Protein EGO2 (EGO2), Saccharomyces cerevisiae

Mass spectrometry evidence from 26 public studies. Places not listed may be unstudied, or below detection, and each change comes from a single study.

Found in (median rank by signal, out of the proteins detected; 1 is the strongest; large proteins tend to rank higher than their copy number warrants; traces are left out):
- cultured cells; #1700 of 3700 (21 studies, middle half 1500 to 2300)
- colonies; #1400 of 2500 (1 study)

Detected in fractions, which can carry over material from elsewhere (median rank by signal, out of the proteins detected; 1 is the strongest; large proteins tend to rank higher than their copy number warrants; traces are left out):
- cultured cells, vacuoles; #350 of 2000 (2 studies, 240 to 450)
- cultured cells, 6,000 g pellet; #920 of 4000 (1 study)

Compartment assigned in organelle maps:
- vacuole; yeast cells

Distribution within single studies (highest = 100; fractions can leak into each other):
- fractions of cultured cells: 100 kDa filter retentate 100, 50 kDa filter retentate 55, 30 kDa filter retentate 14
- fractions of cultured cells: 6,000 g pellet 100, 3,000 g pellet 42, 12,000 g pellet 38, 1,000 g pellet 38

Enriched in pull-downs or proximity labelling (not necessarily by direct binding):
- HA-PUB1 mutant N pull-down vs background control pull-down, in anti-HA pull-downs from Saccharomyces cerevisiae cell lysates: quantified only in PUB1 mutant N (n=5)